**Mus musculus Histone lysine acetyltransferase CREBBP (Crebbp) [P45481]**

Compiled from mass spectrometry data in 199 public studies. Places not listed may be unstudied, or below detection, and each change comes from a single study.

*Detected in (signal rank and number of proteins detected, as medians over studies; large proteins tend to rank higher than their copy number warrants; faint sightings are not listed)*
* Hoxb8-derived macrophages: no. 980 of 4300 (1 study)
* ML-1 cells: no. 1400 of 7000 (1 study)
* spermatogonia: no. 1400 of 5900 (2 studies, 1300 to 1400)
* cortical neurons (Mus musculus with West Nile virus): no. 1200 of 4800 (1 study)
* embryo head: no. 1600 of 7400 (1 study)
* mini-oocytes: no. 1500 of 6000 (1 study)
* lymph node T cells: no. 1600 of 7000 (1 study)
* B cells: no. 1700 of 6800 (2 studies, 1100 to 2200)
* posterior presomitic mesoderm: no. 1900 of 7400 (1 study)
* anterior presomitic mesoderm: no. 1900 of 7500 (1 study)
* bone marrow inflammatory monocytes: no. 1800 of 6700 (1 study)
* somites: no. 1900 of 7500 (1 study)
* natural killer cells: no. 1500 of 4600 (1 study)
* retinal progenitor cells: no. 1600 of 4700 (1 study)
* neocortex: no. 1700 of 5100 (1 study)
* activated B cells: no. 2200 of 7800 (2 studies, 1700 to 2700)
* frontal cortex: no. 1600 of 4200 (1 study)
* bone marrow pro/pre-B cells: no. 1700 of 4200 (1 study)
* spermatocytes: no. 2100 of 7000 (1 study)
* spleen B cells: no. 2000 of 5900 (2 studies, 1800 to 2200)
* naive CD4+ T cells: no. 1800 of 4200 (2 studies, 1500 to 2000)
* spinal cord neural stem cells: no. 2100 of 5400 (1 study)
* cortical neurons: no. 2200 of 5500 (3 studies, 1100 to 2900)
* preMegE bone marrow progenitors: no. 1900 of 4200 (1 study)
* neuroblastoma tumor: no. 2800 of 8200 (2 studies, 2300 to 3200)
* liver sinusoidal endothelial cells: no. 2500 of 6500 (1 study)
* Th2 cells: no. 2600 of 7200 (2 studies, 2200 to 3100)
* brain endothelial cells: no. 2100 of 4300 (1 study)
* NIH-3T3 cells: no. 2400 of 5700 (3 studies, 2400 to 4300)
* blood progenitor cells: no. 3000 of 8300 (1 study)
* embryonic cerebral cortex: no. 2600 of 6200 (2 studies, 2300 to 2900)
* striatum: no. 3100 of 8800 (1 study)
* preCFU-E bone marrow progenitors: no. 2300 of 4400 (1 study)
* gastruloids: no. 2400 of 4400 (1 study)
* CD8+ T cells: no. 3000 of 6700 (8 studies, middle half 2700 to 3400)
* hepatocytes: no. 3100 of 7100 (2 studies, 2000 to 4200)
* γδT17 cells: no. 2900 of 6100 (1 study)
* KPK cells: no. 2300 of 3700 (1 study)
* forebrain excitatory neurons: no. 2600 of 4700 (1 study)
* embryonic stem cells: no. 2800 of 5300 (19 studies, middle half 2400 to 3400)
* colon epithelial cells: no. 3200 of 7300 (2 studies, 3100 to 3400)
* CD4+ T cells: no. 3200 of 7100 (5 studies, 1200 to 4700)
* MutuDC cells: no. 3100 of 6400 (1 study)
* mast cells: no. 3100 of 6600 (1 study)
* round spermatids: no. 3200 of 7000 (1 study)
* C2C12 cells: no. 3300 of 7200 (1 study)
* fibroblasts: no. 3100 of 6400 (2 studies, 2300 to 3900)
* bone marrow-derived macrophages: no. 3300 of 7100 (4 studies, 2400 to 4000)
* lung fibroblasts: no. 3300 of 7100 (1 study)
* microglia: no. 3200 of 6700 (6 studies, 2700 to 4600)
* lung tumor: no. 2600 of 4400 (1 study)
* iKras PDAC cells: no. 2800 of 5100 (1 study)
* T cells: no. 3100 of 6100 (3 studies, 2700 to 3900)
* retina: no. 3100 of 6100 (5 studies, 2500 to 4200)
* hepatoma cells: no. 3800 of 8600 (1 study)
* skeletal muscle: no. 3500 of 7500 (2 studies, 2600 to 4500)
* cortical GFP-negative cells: no. 2800 of 4700 (1 study)
* MH22a cells: no. 3200 of 6300 (1 study)
* spleen: no. 3600 of 7500 (7 studies, 1700 to 4900)
* astrocytes: no. 3300 of 6200 (1 study)
* cytotoxic T cells: no. 3300 of 6400 (4 studies, 2900 to 4100)
* spinal cord stem cell cultures: no. 3000 of 4900 (1 study)
* induced regulatory T cells: no. 2600 of 3800 (1 study)
* activated CD4+ T cells: no. 2900 of 4600 (2 studies, 2800 to 3100)
* head: no. 3300 of 5800 (1 study)
* activated splenocytes: no. 3100 of 5000 (1 study)
* intestine: no. 3900 of 7800 (2 studies, 3300 to 4400)
* embryo: no. 3400 of 5700 (1 study)
* ovary: no. 3700 of 6900 (2 studies, 3400 to 4000)
* E0771 cells: no. 3500 of 6000 (1 study)
* BV-2 cells: no. 3600 of 6200 (3 studies, 1900 to 5500)
* Hepa 1-6 cells: no. 4000 of 7800 (1 study)
* forebrain: no. 4000 of 7600 (1 study)
* pancreatic cancer cells: no. 3900 of 7100 (1 study)
* NSC-34 cells: no. 3700 of 6300 (1 study)
* testis: no. 4400 of 8400 (3 studies, 4300 to 4500)
* blood myeloid cells: no. 3700 of 6000 (1 study)
* embryonic fibroblasts: no. 4000 of 6900 (9 studies, middle half 3400 to 5100)
* visceral adipose tissue: no. 4500 of 8700 (1 study)
* cerebellum: no. 3900 of 6500 (2 studies, 3200 to 4600)
* subcutaneous adipose tissue: no. 4500 of 8700 (1 study)
* kidney: no. 4700 of 9400 (2 studies, 4400 to 5000)
* marginal zone B cells: no. 3400 of 4900 (1 study)
* splenic marginal zone B cells: no. 3400 of 4900 (1 study)
* lung: no. 4400 of 8200 (6 studies, 2600 to 6100)
* pluripotent stem cells: no. 4100 of 7000 (1 study)
* Th17 cells: no. 3900 of 6000 (1 study)
* thymus: no. 4400 of 7900 (2 studies, 4000 to 4900)
* brain: no. 4400 of 7700 (6 studies, 3500 to 5000)
* MIN6 cells: no. 4600 of 8300 (1 study)
* liver: no. 4300 of 7200 (11 studies, middle half 3800 to 5000)
* bEnd.3 cells: no. 3800 of 5600 (1 study)
* heart: no. 4000 of 6000 (2 studies, 3200 to 4800)
* colon: no. 4900 of 8800 (3 studies, 4300 to 5600)
* cortical astrocytes: no. 4200 of 6500 (1 study)
* brown adipose tissue: no. 4700 of 7900 (1 study)
* glomeruli: no. 5300 of 9700 (1 study)
* N9 microglia: no. 4300 of 6300 (1 study)
* tenocytes: no. 4300 of 6200 (1 study)
* cerebral cortex: no. 4600 of 6800 (3 studies, 2800 to 5000)
* primary neurons: no. 5400 of 9200 (1 study)
* gonadal white adipocytes: no. 5000 of 7600 (1 study)
* thoracic aorta: no. 5100 of 7900 (1 study)
* hippocampus: no. 5100 of 8000 (2 studies, 5100 to 5200)
* hippocampal neurons: no. 5200 of 8000 (1 study)
* kidney glomerulus: no. 5600 of 8800 (1 study)
* IMG microglial cells: no. 5600 of 8100 (1 study)
* spinal cord macrophages: no. 5800 of 8400 (1 study)

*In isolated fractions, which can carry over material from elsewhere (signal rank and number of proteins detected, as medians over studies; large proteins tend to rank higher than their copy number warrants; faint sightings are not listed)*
* early differentiated embryonic stem cells, chromatin: no. 600 of 4200 (1 study)
* epiblast stem cells, chromatin: no. 810 of 4000 (1 study)
* embryonic stem cells, chromatin: no. 760 of 3200 (3 studies, 640 to 1600)
* embryonic stem cells, nuclear extract: no. 990 of 3800 (1 study)
* bone marrow, membranes: no. 2100 of 8500 (1 study)

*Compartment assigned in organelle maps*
* nucleus, including nuclear pore complex: cortical neurons

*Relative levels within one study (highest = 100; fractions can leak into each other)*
* microglia 100, BV-2 cells 16, cultured microglia 16
* fractions of neural stem cells: nucleus 100, whole 48, cytosol 31

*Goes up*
* EpCAM+ colonic epithelial cells sorted from distal colon of C57BL/6 mice | wild-type C. rodentium-attached cells (6 dpi) vs uninfected | 1.4× (n=3)
* EpCAM+ colonic epithelial cells sorted from distal colon of C57BL/6 mice | CRM12 C. rodentium-attached cells (6 dpi) vs uninfected | 1.3× (n=3)
* corpus callosum of mice | lysolecithin lesion at 14 dpi vs no injection | 1.7× (n=5)
* chromatin purified by SPACE from 46C mouse embryonic stem cells | 2i + LIF medium vs serum + LIF medium | 1.8× (n=2)
* intestinal epithelial cells isolated from the colon of mice | wild-type Citrobacter rodentium infection vs uninfected | 1.5× (n=2)
* sorted male germ cells from mouse testis | round spermatids vs late diplotene spermatocytes | 1.8× (n=3)

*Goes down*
* cytoplasmic fraction of bone marrow cells from INR leukemic mice co-cultured with bone marrow endothelial cells | Compound 27 Elovl1 inhibitor (5 days) vs vehicle | 1.8× (n=3)
* kidney of C57BL/6J mice | 4 weeks vs 1 week of age | 2.2× (n=10)
* mouse kidney medullary (KM) cells | ethanol vs untreated, in wild-type cells | quantified only in WT untreated (n=3)
* liver of adult male mice | fast food-mimicking diet vs low-fat diet, both at 22 °C for 24 weeks | 1.6× (n=6)
* mouse macrophages in culture | Neisseria OMVs (50 µg/mL, 24 h) vs PBS | 1.6× (n=3)
* macrophages differentiated in culture from mouse Hoxb8 progenitors with M-CSF | poly(I:C) (10 µg/ml, 24 h) vs untrained | 2× (n=4)
* cultured primary mouse mast cells | IL-4 and IL-33 vs untreated | 1.7× (n=4)
* cultured primary mouse mast cells | IgE, IL-4 and IL-33 vs untreated | 1.8× (n=4)
* mouse MBEC4 brain microvascular endothelial cells | low arginine vs normal arginine medium, both with DMSO | 1.5× (n=3)
* mouse embryonic fibroblast (MEF) cells | osmotic stress (sucrose 450 mosm/L, 24 h) vs control medium, both mock transfected | 2× (n=5)
* mouse embryonic fibroblast (MEF) cells | osmotic stress (sucrose 450 mosm/L, 24 h) vs control medium, both Bpgm knockdown | 2.8× (n=5)
* allograft tumors of mouse melanoma cells grown in C57BL/6 mice | Ndufs4 knockout vs non-targeting control | 1.3× (n=4)
* sorted male germ cells from mouse testis | zygotene vs leptotene spermatocytes | 1.9× (n=3)

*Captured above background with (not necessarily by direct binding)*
* anti-GR ChIP pull-downs from mouse embryonic fibroblasts | anti-GR pull-down vs IgG pull-down, in wild-type cells | quantified only in wild-type GR (n=3)
* nuclear extracts of mouse embryonic stem cells incubated with beads | Klf2 pull-down vs control pull-down | 160× (n=2, technical repeats)
* streptavidin pull-downs of biotinylated proteins from nuclei of mouse embryonic stem cells | full-length ZFP57-TurboID pull-down vs TurboID alone | 2× (n=4)
* streptavidin pull-downs from mouse embryonic stem cells expressing a p300 proximity-labelling fusion | biotin-labelled p300 proximity pull-down vs no-biotin control | quantified only in Plus biotin (n=6)
* streptavidin pull-downs from mouse gastruloids expressing a p300 proximity-labelling fusion | biotin-labelled p300 proximity pull-down vs no-biotin control | 23× (n=3)
* anti-GR chromatin pull-downs from liver of mice on a high-fat diet vs anti-IgG chromatin pull-downs from liver of mice on a high-fat diet | GR ChIP vs IgG ChIP, high-fat diet | quantified only in HF GR (n=3)

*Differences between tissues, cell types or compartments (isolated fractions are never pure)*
* Mus musculus | kidney vs brain | 1.4× lower (n=2)
* Mus musculus | liver vs brain | 1.4× lower (n=2)
* mouse neural stem cells | nucleus vs whole cell input | 2.1× higher (n=4)
* mouse neural stem cells | nucleus vs cytosol | 3× higher (n=4)

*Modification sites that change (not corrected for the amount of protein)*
* S120 phosphorylation (P45481): mouse 3T3-L1 adipocytes differentiated in culture | dexamethasone vs untreated, both insulin-stimulated | 1.7× higher (n=4)
* S120 phosphorylation (P45481): mouse 3T3-L1 adipocytes differentiated in culture | dexamethasone vs untreated, both unstimulated | 1.8× higher (n=4)
* S120 phosphorylation (P45481): mouse Ba/F3 cells expressing FLT3-ITD with the insertion in the juxtamembrane domain | quizartinib (24 h) vs untreated | 1.7× higher (n=4)
* S120 phosphorylation (P45481): mouse embryonic stem cells (E14TG2a) differentiated towards epiblast-like cells | 72 h of epiblast-like cell induction vs untreated | 2× lower (n=4)
* S2064 phosphorylation (P45481): ULK1/ULK2 double knockout mouse embryonic fibroblasts | HBSS starvation (1 h) vs fed DMEM, in ULK1-re-expressing cells | 1.6× lower (n=5)
* S2064 phosphorylation (P45481): Erk1-knockout, Erk2-null mouse embryonic stem cells expressing analogue-sensitive Erk2 Q103A and inducible cRAF-ErT2 | 4OHT induction of cRAF-ErT2 (2 h) vs non-induced, both with DMSO | 1.6× lower (n=3)
* S2064 phosphorylation (P45481): quiescent primary lung fibroblasts from mice, grown to confluence in culture | 32 °C vs 37 °C, both in 350 mOsm/l medium | 1.6× higher (n=2)
* S2360 phosphorylation (P45481): mouse 3T3-L1 adipocytes differentiated in culture | TNF vs untreated, both insulin-stimulated | 22× lower (n=4)
* S2424 phosphorylation (P45481): cortex of 4-6 week-old mice | TrkC D240A;D242A knock-in vs wild type | 1.4× higher (n=4)